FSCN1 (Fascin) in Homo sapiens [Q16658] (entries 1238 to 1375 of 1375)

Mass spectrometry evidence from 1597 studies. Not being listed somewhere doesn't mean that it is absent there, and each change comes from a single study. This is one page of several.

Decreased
- 120 days of differentiation vs undifferentiated stem cells [human neocortex-derived neuroepithelial stem cell cultures]: 1.9× (n=2)
- rosiglitazone vs solvent control [adipocytes differentiated in culture from stromal vascular fraction cells of human subcutaneous adipose tissue]: 3.2× (n=7)
- embryoid body differentiation vs undifferentiated stem cells [embryoid bodies differentiated from human HS980 embryonic stem cells vs human HS980 embryonic stem cells]: 1.3× (n=3)
- Barrett's esophagus vs normal esophagus [esophageal biopsies from humans]: 2.5× (n=5)
- doxycycline-induced EWSR1-ERG knockdown vs untreated [human EW-3 Ewing sarcoma cells with doxycycline-inducible EWSR1-ERG shRNA]: 1.9× (n=3)
- BRG1 knockout after 8 months vs early time point [human HCT116 colorectal cancer cells]: 1.5× (n=2)
- E326K GCase overexpression vs empty vector [human Flp-In T-REx HEK293 cells inducibly expressing V5-FLAG-tagged GCase or empty vector]: 1.4× (n=2)
- L444P GCase overexpression vs empty vector [human Flp-In T-REx HEK293 cells inducibly expressing V5-FLAG-tagged GCase or empty vector]: 1.6× (n=2)
- MRPS27 knockout vs wild type [human HEK293 cells]: 2× (n=4)
- MRPS31 knockout vs wild type [human HEK293 cells]: 3.9× (n=4)
- chronic heat stress 39 °C for 1 day vs 37 °C, wild type [human HEK293T cells]: 1.7× (n=3)
- chronic heat stress 39 °C for 4 days vs 37 °C, Hsp90α knockout [human HEK293T cells]: 2.7× (n=3)
- NDUFS2 knockout vs wild type [human HEK293T cells]: 1.5× (n=3)
- day 12 of HC3X differentiation vs day 0 undifferentiated [human induced pluripotent stem cells undergoing hepatogenic differentiation]: 3.8× (n=4)
- day 20 of HC3X differentiation vs day 0 undifferentiated [human induced pluripotent stem cells undergoing hepatogenic differentiation]: 6.1× (n=4)
- HCMV infection (72 h) vs mock, in wild-type cells [human HFF-1 foreskin fibroblasts]: 2× (n=4)
- HCMV infection (48 h) vs mock, in ZAP knockout cells [human HFF-1 foreskin fibroblasts]: 1.6× (n=4)
- HCMV infection (72 h) vs mock, in ZAP knockout cells [human HFF-1 foreskin fibroblasts]: 1.9× (n=4)
- MG132 (from 2 h after infection) vs no MG132, in vaccinia virus infection at 12 h [human HFFF-TERT fibroblasts]: 1.4× (n=3)
- fludarabine-resistant vs sensitive cells, both with DMSO [human HG-3 chronic lymphocytic leukaemia cells, fludarabine-resistance model 3 (doubling exposure)]: 3.7× (n=4)
- iPSC 201B7 vs parental dermal fibroblasts [human induced pluripotent stem cells 201B7 vs human dermal fibroblasts HDF1388 in culture]: 2.3× (n=3)
- day 60 vs day 5 of maturation, wild type [human iPSC-derived cardiomyocytes]: 4.6× (n=3)
- day 60 vs day 5 of maturation, cTnC D65A mutant [human iPSC-derived cardiomyocytes]: 4.1× (n=3)
- day 17 of differentiation vs day 0 [human induced pluripotent stem cells differentiated into keratinocytes in culture]: 1.8× (n=5)
- day 17 of differentiation vs day 0 iPSCs [human Ff-I01 iPSCs differentiated into hepatocyte-like cells in 2D culture]: 1.9× (n=2)
- day 21 of differentiation vs day 0 iPSCs [human Ff-I01 iPSCs differentiated into hepatocyte-like cells in 2D culture]: 1.5× (n=3)
- basal-out suspension culture vs Matrigel culture, both in differentiation medium for 6 days [human jejunal enteroids derived from adult stem cells]: 3.4× (n=4)
- apical-out suspension culture vs Matrigel culture, both in differentiation medium for 6 days [human jejunal enteroids derived from adult stem cells]: 2.2× (n=4)
- differentiation day 4 (96 h) vs proliferating myoblasts (day -1) [immortalized human KM155C25 skeletal muscle satellite cells]: 1.4× (n=3)
- RUNX1 depletion vs control [RNA-crosslinked protein interphase (OOPS) from human KU812 cells]: 1.6× (n=3)
- LNCaP prostate cancer cells vs benign RWPE-1 cells, both in MEM [human LNCaP prostate cancer cells vs human RWPE-1 benign prostate epithelial cells]: 11× (n=3)
- lung adenocarcinoma vs squamous cell carcinoma [formalin-fixed paraffin-embedded non-small cell lung cancer tissue]: 2.9× (n=14)
- STARD7 shRNA knockdown vs control shRNA [human MCF7 breast cancer cells]: 2× (n=3)
- MDA-MB-231 triple-negative breast cancer cells vs non-tumorigenic MCF-10A cells [human MDA-MB-231 breast cancer cells vs human MCF-10A breast epithelial cells]: 17× (n=9)
- CAF-induced MDSC vs immature dendritic cells [monocyte-derived myeloid cells from healthy human blood donors]: 4.1× (n=3)
- day 10 vs day 1 of differentiation, without IGF1 [primary human myotubes differentiated in culture from skeletal muscle myoblasts in serum-free medium]: 1.5× (n=4)
- day 10 vs day 1 of differentiation, with IGF1 [primary human myotubes differentiated in culture from skeletal muscle myoblasts in serum-free medium]: 2× (n=4)
- radioresistant OE33R vs parental radiosensitive OE33P [human OE33 oesophageal adenocarcinoma cells]: 1.5× (n=4)
- day 59 duct-like organoids vs day 13 pancreatic progenitors [pancreatic cells differentiated in vitro from human embryonic stem cell line HUES8]: 3.5× (n=3)
- crenolanib vs PDGFB [conditioned medium of human pancreatic stellate cells]: 1.6× (n=3)
- 5 uM brequinar (24 h) vs DMSO [human PaTu-8902 pancreatic cancer cells]: 1.4× (n=3)
- 500 nM brequinar (7 days) vs DMSO [human PaTu-8902 pancreatic cancer cells]: 1.4× (n=3)
- prostate cancer (all five grades pooled) vs benign prostatic hyperplasia [prostate tissue from men after radical prostatectomy]: 1.7× (n=5)
- METTL1 knockout vs control [human prostate cancer cell line clones edited with CRISPR-Cas9]: 1.6× (n=8)
- 10 µM TBBPS vs DMSO (4 days) [in vitro differentiated human SGBS adipocytes]: 1.6× (n=4)
- rosiglitazone vs DMSO (8 days) [in vitro differentiated human SGBS adipocytes]: 2.1× (n=3)
- 10 µM TBBPS vs DMSO (8 days) [in vitro differentiated human SGBS adipocytes]: 2.2× (n=4)
- 10 µM TCBPS vs DMSO (8 days) [in vitro differentiated human SGBS adipocytes]: 1.9× (n=4)
- retinoic acid in 10% FBS for 6 days vs undifferentiated [human SH-SY5Y neuroblastoma cells]: 1.7× (n=3)
- differentiation for 10 days vs undifferentiated, wild type [human SH-SY5Y neuroblastoma cells]: 2.2× (n=3)
- 2 days after wounding vs 1 day after wounding [full-thickness skin biopsies from leg wounds of healthy older adults]: 1.4× (n=14)
- leiomyosarcoma vs undifferentiated pleomorphic sarcoma [formalin-fixed paraffin-embedded soft tissue sarcoma tumours from patients]: 1.8× (n=10)
- 2% DMSO vs N2B27 medium without DMSO [human naive pluripotent stem cells differentiated in 2D culture toward trophectoderm]: 1.5×
- BAP1 overexpression vs control [trophoblast organoids derived from human trophoblast stem cells]: 1.6× (n=3)
- TBXT-inhibiting DARPin D4 vs control DARPin E3_5, both with non-targeting sgRNA [human UM-Chor1 chordoma cells expressing Cas9]: 2.5× (n=3)
- TBXT-inhibiting DARPin D4 vs control DARPin E3_5, both with IGFBP3 knockout [human UM-Chor1 chordoma cells expressing Cas9]: 2.2× (n=3)
- FLCN-deficient vs FLCN-reconstituted [human UOK257 renal carcinoma cells]: 5× (n=2)
- TA shRNA knockdown vs no knockdown, both with doxycycline for 9 days [human WaGa Merkel cell carcinoma cells]: 1.7× (n=3)
- TA shRNA knockdown vs wild type (10 days) [human WaGa Merkel cell carcinoma cells]: 2.1× (n=3)
- MS chronic inactive lesion vs control white matter [laser-microdissected formalin-fixed post-mortem human brain tissue]: 3× (n=3)

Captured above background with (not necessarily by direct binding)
- HA-SARS-CoV-2 ORF3 pull-down vs control pull-down [anti-HA pull-downs from human A549 cells expressing HA-tagged viral proteins]: 3.7× (n=4)
- biotin-labelled surface pull-down vs no-biotin control [surface-biotinylated proteins from immortalized human astrocyte cell line]: quantified only in Astro biotin (n=3)
- nanoparticle set B enrichment vs no nanoparticles [human cerebrospinal fluid peptides in the flow-through of mixed-mode anion exchange glycopeptide enrichment]: 5.7× (n=2)
- FLAG-TurboID-UPF1 vs FLAG-TurboID alone, in SMG7 knockout cells with SMG5 knockdown [streptavidin pull-downs of biotinylated proteins from human Flp-In T-REx 293 cells expressing FLAG-TurboID constructs]: quantified only in UPF1 KO+SMG5 KD (n=3)
- biotinylated papaverine pull-down vs biotinylated linker control pull-down [streptavidin bead pull-downs from human HEK293 cell lysate]: 5.1× (n=3, technical repeats)
- P44L HA-N-MYC pull-down vs control pull-down [anti-HA pull-downs from human HEK293 cells]: quantified only in P44L N-MYC (n=2)
- SH-SZT2 pull-down (starved) vs SH-GFP pull-down [anti-Strep pull-downs from human HEK293 Flp-In T-REx cells inducibly expressing SH-tagged bait]: quantified only in SZT2 starved (n=6)
- APEX-ABCC4 vs knockout cells without APEX construct, DMSO-treated [streptavidin pull-downs of APEX-ABCC4 proximity labeling in ABCC4-knockout HEK293 cells]: quantified only in ABCC4 DMSO (n=2)
- wild-type TTP-APEX2 pull-down vs GFP-APEX2 control [streptavidin pull-downs of APEX2-labelled proteins from doxycycline-induced human HEK293T cells expressing APEX2 fusion constructs]: 2.4× (n=3)
- NUDT5-3xFlag pull-down vs untagged control pull-down [anti-FLAG pull-downs from human HEK293T cells]: 7.2× (n=3, technical repeats)
- NUDT5 Y74F-3xFlag pull-down vs untagged control pull-down [anti-FLAG pull-downs from human HEK293T cells]: 6.4× (n=3, technical repeats)
- TLR7 probe vs IgG control [streptavidin pull-downs of cell-surface proximity-labelled human MEL562 melanoma cells]: 7.1× (n=3)
- IFNAR1-TurboID vs Lyn11-GFP-TurboID, no IFN-α2 [streptavidin pull-downs of biotinylated proteins from human MRC-5/hTERT lung fibroblasts expressing TurboID fusions]: 6.7× (n=2)
- IFNAR1-TurboID vs Lyn11-GFP-TurboID, both with IFN-α2 for 20 min [streptavidin pull-downs of biotinylated proteins from human MRC-5/hTERT lung fibroblasts expressing TurboID fusions]: 13× (n=3)
- IFNAR1-TurboID vs Lyn11-GFP-TurboID, both with IFN-α2 for 60 min [streptavidin pull-downs of biotinylated proteins from human MRC-5/hTERT lung fibroblasts expressing TurboID fusions]: 15× (n=3)
- Ac4GalNAz-labelled pull-down vs vehicle (DMSO) pull-down [streptavidin pull-downs of newly synthesized extracellular matrix proteins from human NCI-H358 lung carcinoma cell tumoroids]: quantified only in tumoroid Ac4GalNAz (n=4)
- anti-BOLL pull-down vs IgG control pull-down [immunoprecipitates from oocyte-like cells differentiated from human H9 embryonic stem cells with BMP4 and BOLL overexpression]: 2.9× (n=2)
- PPP4R3A-Venus vs Venus alone, V5 control cells, untreated [affinity purifications from human OVCAR5 cells]: quantified only in V5 R3A (n=3)
- BirA*-ZNF524 wild type vs BirA*-ZNF524 ZF2 mutant proximity labeling [streptavidin pull-downs of BirA*-ZNF524 from nuclear extracts of human U2OS cells]: 2.1× (n=4)
- YFP-PML pull-down vs wild-type control pull-down, both untreated [anti-GFP nanobody pull-downs from nuclear extracts of human U2OS cells]: 2.8× (n=4)
- YFP-PML pull-down vs wild-type control pull-down, both treated with 1 uM arsenic for 2 h [anti-GFP nanobody pull-downs from nuclear extracts of human U2OS cells]: 3.3× (n=4)
- biotin-labelled surface pull-down vs no-biotin control [surface-biotinylated proteins from human U-87 MG glioblastoma cells]: quantified only in U87 biotin (n=3)
- MX2-TurboID fusion vs TurboID released from MX2 (T2A control), both infected with HSV-1 [streptavidin pull-downs of biotinylated proteins from human U87-MG cells expressing doxycycline-induced MX2 constructs with TurboID]: quantified only in MX2 HSV-1 (n=4)

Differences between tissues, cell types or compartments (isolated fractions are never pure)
- primary adipocytes vs stromal vascular fraction [Homo sapiens]: 24× lower (n=7)
- density fraction 8 vs fraction 1 [extracellular vesicles isolated by density gradient from postmortem brain tissue of individuals with Alzheimer's disease]: 1.9× lower (n=5)
- immune-enriched vs tumor-enriched cellular neighborhood [archival FFPE triple-negative breast cancer tissue, laser-microdissected cellular neighborhoods]: 3.5× higher (n=4)
- CAF secretome vs colorectal cancer cell secretome [Homo sapiens culture medium]: 1.3× higher (n=9)
- P1 subpopulation vs unfractionated bulk sEVs [Homo sapiens cardiac progenitor cells extracellular vesicles]: 1.8× higher (n=4)
- P2 subpopulation vs unfractionated bulk sEVs [Homo sapiens cardiac progenitor cells extracellular vesicles]: 2× lower (n=4)
- P1 vs P2 subpopulation [small extracellular vesicles from human cardiac progenitor cell cultures, SEC-separated]: 4.1× higher (n=4)
- nucleus vs cytosol, resting cells [Homo sapiens CD4+ T cells]: 2.6× lower (n=3)
- membrane/organelle fraction vs cytosol, resting cells [Homo sapiens CD4+ T cells]: 2.8× lower (n=3)
- isolated cerebral vessels vs bulk cortical tissue [cortical brain tissue of healthy adult humans]: 11× lower (n=4)
- DCX-YFP positive vs negative cells, time point 2 [FACS-sorted cells from human cerebral organoids carrying a DCX-YFP reporter]: 2.5× higher (n=3)
- nucleus vs cytoplasm in mock-infected cells [Homo sapiens cultured cells]: 8.6× lower (n=4)
- cultured fibroblasts vs cultured keratinocytes [Homo sapiens]: 2.2× lower (n=5)
- embryonic stem cells vs foreskin fibroblasts [Homo sapiens]: 1.8× lower (n=3)
- FOXJ1-positive vs FOXJ1-negative epithelium [laser-microdissected epithelial cells from human fallopian tube lesions and high-grade serous carcinoma]: 3.5× lower (n=25)
- fibroblasts vs embryonic stem cells [Homo sapiens]: 2.7× lower (n=3)
- fibroblastic focus vs adjacent alveoli [Homo sapiens]: 1.7× higher (n=6)
- nuclear vs cytoplasmic fraction, mock-infected [Homo sapiens foreskin fibroblasts]: 10× lower (n=3)
- HBMEC/ciB vs hCMEC/D3 plasma membrane [Homo sapiens plasma membrane]: 2.4× higher (n=3)
- immortalized HCMEC/D3 cells vs primary HBMVEC [Homo sapiens]: 2.8× lower (n=3)
- HCT116 vs HCT15 cells, both with BSA vehicle [Homo sapiens]: 3.5× higher (n=6)
- nuclear fraction vs cytoplasmic fraction [Homo sapiens HEK293F cells]: 7× lower (n=4)
- hepatic stellate cells vs hepatocytes [Homo sapiens]: 45× higher (n=3)
- HLE cells vs PH5CH hepatocytes [Homo sapiens]: 3.4× lower (n=3)
- HT-29 cells vs iPSCs [Homo sapiens]: 6.5× lower (n=3)
- Huh-7 Lunet hepatoma cells vs HEK293 cells [Homo sapiens]: 2.6× higher (n=4)
- neurites vs somata, wild-type ZNF804A [Homo sapiens iPSC-derived cortical neurons]: 1.9× higher (n=5)
- KURAMOCHI vs OVSAHO cells [Homo sapiens]: 1.6× higher (n=6)
- KURAMOCHI vs NIHOVCAR3 cells [Homo sapiens]: 3.1× higher (n=6)
- CD44-negative GLAST-negative oligodendrocyte-like cells vs CD44-positive GLAST-positive astrocyte-like cells [sorted cells of the IDH1-mutant astrocytoma-derived line LGG275 after growth factor withdrawal]: 2.2× lower (n=3)
- liver sinusoidal endothelial cells vs hepatocytes [Homo sapiens]: 62× higher (n=3)
- MCF-7 vs HEK293 cells [Homo sapiens]: 17× lower (n=3)
- MoVes vs small EVs [extracellular vesicles from human MDA-MB-231 breast cancer cells]: 1.7× higher (n=3)
- extracellular vesicle fraction vs soluble factor fraction [serum-free conditioned medium of human MRC5 lung fibroblasts]: 2.9× lower (n=5)
- nucleus vs cytosol [human neural stem cells]: 1.6× lower (n=4)
- ductal organoids vs exocrine tissue [Homo sapiens]: 4× higher (n=2)
- stroma vs tumor epithelium [Homo sapiens]: 2.6× higher (n=15)
- PC3 vs 22RV1 cells, both vehicle controls in full medium [Homo sapiens]: 4.7× higher (n=2)
- large EVs vs small EVs, both from non-demented controls [Homo sapiens prefrontal cortex]: 3.2× higher (n=3, technical repeats)
- red blood cells vs dermal interstitial fluid [Homo sapiens]: 2.6× lower (n=5)
- RKO cells vs iPSCs [Homo sapiens]: 2.4× lower (n=3)
- RS4;11 B-ALL cells vs EBV B lymphoblastoid cells [Homo sapiens cell surface]: 2.5× lower (n=3)
- type II vs type I fibers, before training [Homo sapiens skeletal muscle]: 1.5× lower (n=12)
- small extracellular vesicles vs cell lysate [human SW480 colorectal cancer cells]: 1.9× higher (n=3)
- large extracellular vesicles vs cell lysate [human SW480 colorectal cancer cells]: 1.9× higher (n=3)
- small extracellular vesicles vs cell lysate [human SW620 colorectal cancer cells]: 2.4× higher (n=3)
- large extracellular vesicles vs cell lysate [human SW620 colorectal cancer cells]: 4.6× higher (n=3)
- small membrane-bound remnants vs cell lysate [human SW620 colorectal cancer cells]: 2.1× higher (n=3)
- fibroblast-like synoviocytes vs mesenchymal stromal cells [Homo sapiens]: 1.8× lower (n=5)
- extracellular vesicles vs whole cell lysate [Homo sapiens trophectoderm stem cells]: 1.8× higher (n=6)
- whole adipose tissue vs stromal vascular fraction [Homo sapiens]: 2× lower (n=7)
- white matter vs cortex in control brain [laser-microdissected formalin-fixed post-mortem human brain tissue]: 2.1× higher (n=3)

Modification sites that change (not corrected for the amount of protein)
- S38 phosphorylation (Q16658): vvDD-IL2 vaccinia virus infection vs mock [human PANC-1 pancreatic carcinoma cells]: 1.5× lower (n=4)
- S39 phosphorylation (Q16658): 4 days vs 0 min of differentiation [human pluripotent stem cells differentiating into cerebral organoids]: 1.4× higher (n=4)
- S39 phosphorylation (Q16658): 8 days vs 0 min of differentiation [human pluripotent stem cells differentiating into cerebral organoids]: 2.3× higher (n=4)